NADH-ubiquinone oxidoreductase 17.8 kDa subunit, mitochondrial (nuo17.8) in Neurospora crassa [P42116]

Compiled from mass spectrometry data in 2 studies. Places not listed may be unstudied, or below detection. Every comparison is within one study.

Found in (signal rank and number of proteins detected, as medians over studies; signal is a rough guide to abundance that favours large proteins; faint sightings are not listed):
- conidia — #760 of 3600 (1 study)
- mycelium — #930 of 3600 (1 study)
- cultured cells — #1100 of 3600 (1 study)